== Q8SCN9 PHIKZ273, Pseudomonas phage phiKZ ==

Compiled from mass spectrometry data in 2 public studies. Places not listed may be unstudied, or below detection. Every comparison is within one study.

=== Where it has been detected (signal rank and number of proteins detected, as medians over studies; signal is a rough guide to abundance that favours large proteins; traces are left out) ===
- cultured cells (Pseudomonas aeruginosa with Pseudomonas phage phiKZ); no. 1100 of 3000 (2 studies, 530 to 1700)

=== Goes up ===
- phiKZ infection (5 min) vs uninfected, without Juk, in Pseudomonas aeruginosa cells grown in culture: 8.5x (n=3)

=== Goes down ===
- Juk-expressing vs Juk-lacking cells, both infected with phiKZ for 5 min, in Pseudomonas aeruginosa cells grown in culture: 4.7x (n=3)